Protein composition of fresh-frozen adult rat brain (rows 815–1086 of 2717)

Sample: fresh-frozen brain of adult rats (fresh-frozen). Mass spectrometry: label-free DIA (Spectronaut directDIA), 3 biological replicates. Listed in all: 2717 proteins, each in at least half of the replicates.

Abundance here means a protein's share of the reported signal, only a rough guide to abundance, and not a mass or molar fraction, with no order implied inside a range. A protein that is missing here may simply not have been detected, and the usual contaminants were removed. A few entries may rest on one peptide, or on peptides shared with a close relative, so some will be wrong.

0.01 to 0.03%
AABR07025928.1; Abi2; Acad9; Acadvl; Acan; Acot9; Actr3b; Acyp2; Adam22; Adam23; Add2; Adss; Ahsa1; Aldh1b1; Aldh1l2; Aldh4a1; Anp32b; Apoa1.
Apoo; Arl3; Atp1b3; Atp6ap1; Atp6v1d; Atp6v1g2; Bcap31; Blmh; Blvrb; Bpnt1; Brk1; Cab39; Cacybp; Calu; Capns1; Carhsp1; Cat; Cav1.
Cbs; Chchd3; Chdh; Ckap5; Copa; Cops3; Coro1a; Coro1b; Coro1c; Cplx1; Crk; Csnk2a1; Csnk2b; Ctbp1; Ctbp2; Cuta; Cyb5r3; Dclk1.
Ddb1; Ddost; Ddx1; Ddx3x; Ddx6; Decr1; Dhx9; Dnaja2; Dnajc5; Dnm2; Dnm3; Dync1li2; Dynlrb1; Ech1; Ehd3; Eif1; Eif4a1; Eif4a3.
Eif4h; Eif5; Elavl1; Elavl4; Endod1; Enoph1; Ensa; Epb41l1; Epb41l2; Etfa; Etfdh; Fah; Fga; Fis1; Folh1; Fxyd6; Fxyd7; Gabarapl2.
Gabra1; Gabrb2; Ganab; Gars1; Gcsh; Gdap1l1; Glod4; Glrx; Gmfb; Gnaz; Gng12; Gpd2; Gphn; Gpr158; Gprc5b; Gsta4; Gstz1; H1-4.
Hadh; Hars1; Hibadh; Hist2h3c2; Hmgcs2; Hnrnpa0; Hnrnph2; Homer3; Hp1bp3; Hsbp1; Hsd17b12; Hsph1; Hyou1; Impact; Inpp1; Iqsec2; Itih3; Itpa.
Kcnd2; Kgd4; Khdrbs3; Klc2; Lasp1; Lcp1; Letm1; Lgals1; Lrpprc; Lrrc59; Lsamp; Lxn; Map2k4; Matr3; Mcts1; Micos13; Mt-nd5; Mthfd1.
Myh10; Myh11; Myh9; Nans; Nap1l4; Nap1l5; Nars1; Ncam2; Ndrg3; Ndrg4; Ndufa1; Ndufa11; Ndufb4; Nono; Nsfl1c; Nudt3; Opa1; Pa2g4.
Paics; Pcca; Pcyox1; Pdap1; Pdcd6; Pdcd6ip; Pdia6; Pdk2; Pfdn2; Pfkl; Pgp; Phyhipl; Pi4ka; Pin1; Pip4k2a; Pithd1; Plgrkt; Pmpcb.
Ppp1cb; Ppp1cc; Prkar1a; Prpf19; Prps1; Prrt2; Psma3; Psma5; Psma6; Psmb4; Psmc2; Psmd1; Psmd11; Psmd12; Psmd14; Psmd2; Ptpn11; Rab14.
Rab4a; Rab6b; Rap1b; Rlc-a; Rnpep; Rpl10-ps14; Rpl13a; Rpl19; Rpl23; Rpl3; Rpl32; Rpl35; Rps11; Rps23; Rps27l; Rps5; Rps7; Rtcb.
S100a1; S100a16; Sar1b; Scamp5; Scn2b; Sec31a; Selenbp1; Septin9; Serpina3k; Serpina3l; Sfxn1; Sgta; Sh3bgrl3; Shmt2; Sirt5; Slc12a2; Slc17a7; Slc1a6.
Slc25a1; Slc27a1; Slc2a1; Slc6a1; Slc6a9; Sncg; Snd1; Snrpd1; Snrpd2; Snx1; Snx12; Sparcl1; Srcin1; Srsf4; Srsf7; Stk39; Svip; Syngap1.
Synpr; Tfg; Timm13; Tmod2; Tmsb4x; Tpd52; Tpd52l2; Tpm1; Tpm3; Tppp3; Tpt1; Trappc3; Ube2m; Uso1; Usp14; Vapb; Vcl; Wasf1.
Wdr7; Ykt6.